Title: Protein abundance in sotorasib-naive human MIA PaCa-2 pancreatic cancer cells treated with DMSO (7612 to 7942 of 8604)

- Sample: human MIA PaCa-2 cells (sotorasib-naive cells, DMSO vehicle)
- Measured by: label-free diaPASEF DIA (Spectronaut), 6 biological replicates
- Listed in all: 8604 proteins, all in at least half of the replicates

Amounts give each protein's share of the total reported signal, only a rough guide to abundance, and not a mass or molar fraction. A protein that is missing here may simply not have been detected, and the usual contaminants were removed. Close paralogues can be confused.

Gene,Protein,Amount (ppm)
PITPNC1,Cytoplasmic phosphatidylinositol transfer protein 1,2.9
CTIF,CBP80/20-dependent translation initiation factor,2.9
TGFB1I1,Transforming growth factor beta-1-induced transcript 1 protein,2.9
UBE2E2,Ubiquitin conjugating enzyme E2 E2,2.9
WWOX,WW domain-containing oxidoreductase,2.9
STING1,Stimulator of interferon genes protein,2.9
PIP5K1B,Phosphatidylinositol 4-phosphate 5-kinase type-1 beta,2.9
AFAP1L2,Actin filament-associated protein 1-like 2,2.9
C2orf16,Chromosome 2 open reading frame 16,2.9
TRIM36,E3 ubiquitin-protein ligase TRIM36,2.9
SNX25,Sorting nexin-25,2.9
MAP1B,Microtubule-associated protein 1B,2.9
CRABP2,Cellular retinoic acid-binding protein 2,2.9
MX1,Interferon-induced GTP-binding protein Mx1,2.9
CST1,Cystatin-SN,2.9
EHF,ETS homologous factor,2.9
MET,Hepatocyte growth factor receptor,2.9
TANK,TRAF family member-associated NF-kappa-B activator,2.9
VSIG10,V-set and immunoglobulin domain-containing protein 10,2.9
PDE5A,"cGMP-specific 3',5'-cyclic phosphodiesterase",2.9
R3HDM4,R3H domain-containing protein 4,2.9
FAM185A,Protein FAM185A,2.8
JRKL,Jerky protein homolog-like,2.8
TIGD1,Tigger transposable element-derived protein 1,2.8
PCTP,Phosphatidylcholine transfer protein,2.8
TRIAP1,TP53-regulated inhibitor of apoptosis 1,2.8
METTL26,Methyltransferase-like 26,2.8
FAM234B,Family with sequence similarity 234 member B,2.8
THTPA,Thiamine-triphosphatase,2.8
IMPACT,Protein IMPACT,2.8
THNSL2,Threonine synthase-like 2,2.8
NUDT15,Nucleotide triphosphate diphosphatase NUDT15,2.8
ZDHHC21,Palmitoyltransferase ZDHHC21,2.8
SLC45A4,Solute carrier family 45 member 4,2.8
TCEAL8,Transcription elongation factor A protein-like 8,2.8
BCL2L15,Bcl-2-like protein 15,2.8
DUSP14,Dual specificity protein phosphatase 14,2.8
ULK3,Serine/threonine-protein kinase ULK3,2.8
BCL11B,B-cell lymphoma/leukemia 11B,2.8
TMEM168,Transmembrane protein 168,2.8
CTSH,Pro-cathepsin H,2.8
MAFK,Transcription factor MafK,2.8
STAP2,Signal-transducing adaptor protein 2,2.8
ACCS,1-aminocyclopropane-1-carboxylate synthase-like protein 1,2.8
CPTP,Ceramide-1-phosphate transfer protein,2.8
ASTE1,Single-strand DNA endonuclease ASTE1,2.8
IGSF8,Immunoglobulin superfamily member 8,2.8
UGT1A3,UDP-glucuronosyltransferase 1A3,2.8
PNPLA4,Patatin-like phospholipase domain-containing protein 4,2.8
RASL11A,Ras-like protein family member 11A,2.8
DNAJC25,DnaJ homolog subfamily C member 25,2.8
ARMC5,Armadillo repeat-containing protein 5,2.8
TFDP2,Transcription factor Dp-2,2.8
KLK6,Kallikrein-6,2.8
ITPKA,Inositol-trisphosphate 3-kinase A,2.8
CEMIP,Cell migration-inducing and hyaluronan-binding protein,2.8
DMTN,Dematin,2.8
GULP1,PTB domain-containing engulfment adapter protein 1,2.8
SLC36A1,Proton-coupled amino acid transporter 1,2.8
SFMBT1,Scm-like with four MBT domains protein 1,2.8
TMEM69,Transmembrane protein 69,2.8
ABCC6,ATP-binding cassette sub-family C member 6,2.8
PICK1,PRKCA-binding protein,2.8
APBB1,Amyloid beta precursor protein binding family B member 1,2.8
BSPRY,B box and SPRY domain-containing protein,2.8
MELK,Maternal embryonic leucine zipper kinase,2.8
PHF21A,PHD finger protein 21A,2.8
RIN2,Ras and Rab interactor 2,2.8
WNK4,Serine/threonine-protein kinase WNK4,2.8
EVI5L,EVI5-like protein,2.8
PDLIM4,PDZ and LIM domain protein 4,2.8
R3HCC1L,Coiled-coil domain-containing protein R3HCC1L,2.8
PGM5,Phosphoglucomutase-like protein 5,2.8
YBX2,Y-box-binding protein 2,2.8
ZFP62,Zinc finger protein 62 homolog,2.8
SPICE1,Spindle and centriole-associated protein 1,2.8
DTD2,D-aminoacyl-tRNA deacylase 2,2.8
TFE3,Transcription factor E3,2.8
EDEM2,ER degradation-enhancing alpha-mannosidase-like protein 2,2.7
VCPKMT,Protein N-lysine methyltransferase METTL21D,2.7
HNF1A,Hepatocyte nuclear factor 1-alpha,2.7
SYTL1,Synaptotagmin-like protein 1,2.7
CEP350,Centrosome-associated protein 350,2.7
DYNC2LI1,Cytoplasmic dynein 2 light intermediate chain 1,2.7
CXXC5,CXXC-type zinc finger protein 5,2.7
PSMC3IP,Homologous-pairing protein 2 homolog,2.7
GAL3ST2,Galactose-3-O-sulfotransferase 2,2.7
CCNDBP1,Cyclin-D1-binding protein 1,2.7
NFKBIE,NF-kappa-B inhibitor epsilon,2.7
NET1,Neuroepithelial cell-transforming gene 1 protein,2.7
DAAM1,Disheveled-associated activator of morphogenesis 1,2.7
ZNF324,Zinc finger protein 324A,2.7
KBTBD7,Kelch repeat and BTB domain-containing protein 7,2.7
SGK3,Serine/threonine-protein kinase Sgk3,2.7
RGS20,Regulator of G-protein signaling 20,2.7
ERO1B,ERO1-like protein beta,2.7
GNAQ,Guanine nucleotide-binding protein G(q) subunit alpha,2.7
AHR,Aryl hydrocarbon receptor,2.7
RTEL1,Regulator of telomere elongation helicase 1,2.7
PARP16,Protein mono-ADP-ribosyltransferase PARP16,2.7
SETD1B,Histone-lysine N-methyltransferase SETD1B,2.7
PITPNM1,Membrane-associated phosphatidylinositol transfer protein 1,2.7
TXNDC11,Thioredoxin domain-containing protein 11,2.7
CA1,Carbonic anhydrase 1,2.7
PPP3CC,Serine/threonine-protein phosphatase 2B catalytic subunit gamma isoform,2.7
FICD,Protein adenylyltransferase FICD,2.7
TTC28,Tetratricopeptide repeat protein 28,2.7
ARG2,"Arginase-2, mitochondrial",2.7
ACTN3,Actinin alpha 3,2.7
SEPHS2,"Selenide, water dikinase 2",2.7
MCM10,Protein MCM10 homolog,2.7
MAP7D2,MAP7 domain-containing protein 2,2.7
RDH10,Retinol dehydrogenase 10,2.7
PRXL2C,Peroxiredoxin-like 2C,2.7
ARID5B,AT-rich interactive domain-containing protein 5B,2.7
NIBAN1,Protein Niban 1,2.7
PIGA,Phosphatidylinositol N-acetylglucosaminyltransferase subunit A,2.7
GARRE1,Granule associated Rac and RHOG effector protein 1,2.7
SETMAR,Histone-lysine N-methyltransferase SETMAR,2.7
C9orf85,Uncharacterized protein C9orf85,2.7
SBF1,Myotubularin-related protein 5,2.7
APPBP2,Amyloid protein-binding protein 2,2.7
FMO5,Flavin-containing monooxygenase 5,2.7
EIF2AK1,Eukaryotic translation initiation factor 2-alpha kinase 1,2.7
SHPRH,E3 ubiquitin-protein ligase SHPRH,2.7
GPC1,Glypican-1,2.7
MARVELD2,MARVEL domain-containing protein 2,2.7
BRIP1,Fanconi anemia group J protein,2.7
MFSD6,Major facilitator superfamily domain-containing protein 6,2.7
RHOD,Rho-related GTP-binding protein RhoD,2.6
COL3A1,Collagen alpha-1(III) chain,2.6
PTPRU,Receptor-type tyrosine-protein phosphatase U,2.6
ZNF608,Zinc finger protein 608,2.6
PDE4D,"3',5'-cyclic-AMP phosphodiesterase 4D",2.6
KAT5,Histone acetyltransferase KAT5,2.6
ISM2,Isthmin-2,2.6
FGFR4,Fibroblast growth factor receptor 4,2.6
HEXD,Hexosaminidase D,2.6
MYORG,Myogenesis-regulating glycosidase,2.6
FAM83F,Protein FAM83F,2.6
PIGQ,Phosphatidylinositol N-acetylglucosaminyltransferase subunit Q,2.6
SULT2B1,Sulfotransferase 2B1,2.6
ATG4C,Cysteine protease ATG4C,2.6
GCH1,GTP cyclohydrolase 1,2.6
NEK1,Serine/threonine-protein kinase Nek1,2.6
MTMR3,"Phosphatidylinositol-3,5-bisphosphate 3-phosphatase MTMR3",2.6
RNF168,E3 ubiquitin-protein ligase RNF168,2.6
PHACTR2,Phosphatase and actin regulator 2,2.6
CNK3/IPCEF1,CNK3/IPCEF1 fusion protein,2.6
UBASH3B,Ubiquitin-associated and SH3 domain-containing protein B,2.6
UGT2B17,UDP-glucuronosyltransferase 2B17,2.6
RAB15,Ras-related protein Rab-15,2.6
CCM2,Cerebral cavernous malformations 2 protein,2.6
WDCP,WD repeat and coiled-coil-containing protein,2.6
FHIT,Bis(5'-adenosyl)-triphosphatase,2.6
POLL,DNA polymerase lambda,2.6
P4HTM,Transmembrane prolyl 4-hydroxylase,2.6
STAMBPL1,AMSH-like protease,2.6
CRELD1,protein disulfide-isomerase,2.6
ETV3,ETS translocation variant 3,2.6
MGRN1,E3 ubiquitin-protein ligase MGRN1,2.6
GBP2,Guanylate-binding protein 2,2.6
ZEB1,Zinc finger E-box-binding homeobox 1,2.6
FLNC,Filamin-C,2.6
TEDC1,Tubulin epsilon and delta complex protein 1,2.6
VSIR,V-type immunoglobulin domain-containing suppressor of T-cell activation,2.6
ABCG2,Broad substrate specificity ATP-binding cassette transporter ABCG2,2.6
DCAF5,DDB1- and CUL4-associated factor 5,2.6
CAMK1D,Calcium/calmodulin-dependent protein kinase type 1D,2.6
IFT88,Intraflagellar transport protein 88 homolog,2.6
LYST,Lysosomal-trafficking regulator,2.6
TMPRSS2,Transmembrane protease serine 2,2.6
PEX11G,Peroxisomal membrane protein 11C,2.6
TMEM39B,Transmembrane protein 39B,2.6
CA9,Carbonic anhydrase 9,2.6
SLC1A1,Excitatory amino acid transporter 3,2.6
PRICKLE3,Prickle planar cell polarity protein 3,2.6
ZNF691,Zinc finger protein 691,2.6
CCDC185,Coiled-coil domain-containing protein 185,2.6
SGK2,Serum/glucocorticoid regulated kinase 2,2.6
MTARC1,Mitochondrial amidoxime-reducing component 1,2.6
ERCC8,DNA excision repair protein ERCC-8,2.6
GFER,FAD-linked sulfhydryl oxidase ALR,2.5
WDFY3,WD repeat and FYVE domain-containing protein 3,2.5
NHSL1,NHS-like protein 1,2.5
TNFRSF10D,Tumor necrosis factor receptor superfamily member 10D,2.5
ATP8A1,Phospholipid-transporting ATPase IA,2.5
OASL,2'-5'-oligoadenylate synthase-like protein,2.5
CDX2,Homeobox protein CDX-2,2.5
HRG,Histidine-rich glycoprotein,2.5
UGT1A7,UDP-glucuronosyltransferase 1A7,2.5
IRF8,Interferon regulatory factor 8,2.5
AMPD3,AMP deaminase 3,2.5
SH3BGRL,Adapter SH3BGRL,2.5
MYH6,Myosin-6,2.5
DXO,Decapping and exoribonuclease protein,2.5
HCFC2,Host cell factor 2,2.5
SEMA4G,Semaphorin-4G,2.5
ZNF277,Zinc finger protein 277,2.5
ANKRD49,Ankyrin repeat domain-containing protein 49,2.5
ULK1,Serine/threonine-protein kinase ULK1,2.5
ZFYVE27,Protrudin,2.5
PGPEP1,Pyroglutamyl-peptidase 1,2.5
CA12,Carbonic anhydrase 12,2.5
ALDH1L2,Mitochondrial 10-formyltetrahydrofolate dehydrogenase,2.5
MID1IP1,Mid1-interacting protein 1,2.5
IL2RG,Cytokine receptor common subunit gamma,2.5
RASSF4,Ras association domain-containing protein 4,2.5
GSTA4,Glutathione S-transferase A4,2.5
MAN1A1,"Mannosyl-oligosaccharide 1,2-alpha-mannosidase IA",2.5
VGLL4,Transcription cofactor vestigial-like protein 4,2.5
SLC25A21,Mitochondrial 2-oxodicarboxylate carrier,2.5
KATNAL1,Katanin p60 ATPase-containing subunit A-like 1,2.5
SECISBP2,Selenocysteine insertion sequence-binding protein 2,2.5
ISG20,Interferon-stimulated gene 20 kDa protein,2.5
METTL18,Histidine protein methyltransferase 1 homolog,2.5
ACE2,Angiotensin-converting enzyme 2,2.5
ADD2,Beta-adducin,2.5
VPS54,Vacuolar protein sorting-associated protein 54,2.5
PLD1,Phospholipase D1,2.5
MKRN1,E3 ubiquitin-protein ligase makorin-1,2.5
CEACAM1,Cell adhesion molecule CEACAM1,2.5
ACOT4,Peroxisomal succinyl-coenzyme A thioesterase,2.5
BDP1,Transcription factor TFIIIB component B'' homolog,2.5
SENP7,Sentrin-specific protease 7,2.5
QRICH2,Glutamine rich 2,2.5
NUDT18,8-oxo-dGDP phosphatase NUDT18,2.5
BLOC1S6,Biogenesis of lysosome-related organelles complex 1 subunit 6,2.5
RGL1,Ral guanine nucleotide dissociation stimulator-like 1,2.5
MIS12,Protein MIS12 homolog,2.5
ZNF16,Zinc finger protein 16,2.5
NRIP1,Nuclear receptor-interacting protein 1,2.5
TMC4,Voltage-gated chloride channel TMC4,2.5
E2F8,Transcription factor E2F8,2.5
UBE3B,Ubiquitin-protein ligase E3B,2.5
SPINT1,Kunitz-type protease inhibitor 1,2.5
MUC2,Mucin-2,2.4
RGS3,Regulator of G protein signaling 3,2.4
ZNF124,Zinc finger protein 124,2.4
PRIMPOL,DNA-directed primase/polymerase protein,2.4
MVB12B,Multivesicular body subunit 12B,2.4
SBF2,Myotubularin-related protein 13,2.4
ATL1,Atlastin-1,2.4
SHROOM1,Protein Shroom1,2.4
VPS13B,Intermembrane lipid transfer protein VPS13B,2.4
MCM9,DNA helicase MCM9,2.4
OGFOD2,2-oxoglutarate and iron-dependent oxygenase domain-containing protein 2,2.4
CHKB,Choline/ethanolamine kinase,2.4
LRRC1,Leucine-rich repeat-containing protein 1,2.4
CPT1B,"Carnitine O-palmitoyltransferase 1, muscle isoform",2.4
BARD1,BRCA1-associated RING domain protein 1,2.4
KBTBD4,Kelch repeat and BTB domain-containing protein 4,2.4
TTC7A,Tetratricopeptide repeat protein 7A,2.4
CABLES1,CDK5 and ABL1 enzyme substrate 1,2.4
RBBP8NL,RBBP8 N-terminal-like protein,2.4
DSTYK,Dual serine/threonine and tyrosine protein kinase,2.4
PTPRH,Receptor-type tyrosine-protein phosphatase H,2.4
PTK6,Protein-tyrosine kinase 6,2.4
PKLR,Pyruvate kinase PKLR,2.4
FER,Tyrosine-protein kinase Fer,2.4
RFXAP,Regulatory factor X-associated protein,2.4
CNTROB,Centrobin,2.4
ARHGAP39,Rho GTPase-activating protein 39,2.4
SH3RF2,E3 ubiquitin-protein ligase SH3RF2,2.4
AS3MT,Arsenite methyltransferase,2.4
WIPI1,WD repeat domain phosphoinositide-interacting protein 1,2.4
PHLPP2,PH domain leucine-rich repeat-containing protein phosphatase 2,2.4
SDR16C5,Epidermal retinol dehydrogenase 2,2.4
ALKBH3,Alpha-ketoglutarate-dependent dioxygenase alkB homolog 3,2.4
EXT1,Exostosin-1,2.4
RGL2,Ral guanine nucleotide dissociation stimulator-like 2,2.4
CD99L2,CD99 antigen-like protein 2,2.4
ARHGAP10,Rho GTPase-activating protein 10,2.4
BTBD9,BTB/POZ domain-containing protein 9,2.4
ATP6V1C2,V-type proton ATPase subunit C 2,2.4
SYT7,Synaptotagmin-7,2.4
ALDOB,Fructose-bisphosphate aldolase B,2.4
PHETA1,Sesquipedalian-1,2.4
SMPD3,Sphingomyelin phosphodiesterase 3,2.4
NHLRC3,NHL repeat-containing protein 3,2.4
MFHAS1,Malignant fibrous histiocytoma-amplified sequence 1,2.4
C18orf32,UPF0729 protein C18orf32,2.4
CRACD,Capping protein-inhibiting regulator of actin dynamics,2.4
ZNF791,Zinc finger protein 791,2.4
ADCY6,Adenylate cyclase type 6,2.4
ZSWIM9,Uncharacterized protein ZSWIM9,2.3
JOSD2,Josephin-2,2.3
MAP2K5,Dual specificity mitogen-activated protein kinase kinase 5,2.3
CA2,Carbonic anhydrase 2,2.3
RAB3A,Ras-related protein Rab-3A,2.3
ARHGEF26,Rho guanine nucleotide exchange factor 26,2.3
PLA2G4B,Cytosolic phospholipase A2 beta,2.3
MPO,Myeloperoxidase,2.3
CA13,Carbonic anhydrase 13,2.3
ECM1,Extracellular matrix protein 1,2.3
DSC2,Desmocollin-2,2.3
DAP,Death-associated protein 1,2.3
STK16,Serine/threonine-protein kinase 16,2.3
APC,Adenomatous polyposis coli protein,2.3
NAGS,"N-acetylglutamate synthase, mitochondrial",2.3
SYTL2,Synaptotagmin like 2,2.3
SLC25A35,Solute carrier family 25 member 35,2.3
LRP11,Low-density lipoprotein receptor-related protein 11,2.3
B3GNT3,"N-acetyllactosaminide beta-1,3-N-acetylglucosaminyltransferase 3",2.3
PRR15,Proline-rich protein 15,2.3
UBL3,Ubiquitin-like protein 3,2.3
GSTA1/GSTA2,Glutathione S-transferase A1,2.3
CCDC88C,Protein Daple,2.3
BOK,Bcl-2-related ovarian killer protein,2.3
CENPE,Centromere-associated protein E,2.3
SNX21,Sorting nexin-21,2.3
ADGRG7,Adhesion G-protein coupled receptor G7,2.3
AKAP12,A-kinase anchor protein 12,2.3
LAMB3,Laminin subunit beta-3,2.3
FHL1,Four and a half LIM domains protein 1,2.3
CTSV,Cathepsin L2,2.3
PRR15L,Proline-rich protein 15-like protein,2.3
LRRC7,Leucine-rich repeat-containing protein 7,2.3
GMPR,GMP reductase 1,2.3
ACBD7,Acyl-CoA-binding domain-containing protein 7,2.3
ZFHX3,Zinc finger homeobox protein 3,2.3
CHST7,Carbohydrate sulfotransferase 7,2.3
SSNA1,Microtubule nucleation factor SSNA1,2.3
SMUG1,Single-strand selective monofunctional uracil DNA glycosylase,2.3
JOSD1,Josephin-1,2.3
TBC1D16,TBC1 domain family member 16,2.3
HEMK1,MTRF1L release factor glutamine methyltransferase,2.3
CCDC85C,Coiled-coil domain-containing protein 85C,2.3
IL1RN,Interleukin-1 receptor antagonist protein,2.3
PRR5-ARHGAP8,PRR5-ARHGAP8 readthrough,2.3
ADH1C,Alcohol dehydrogenase 1C,2.3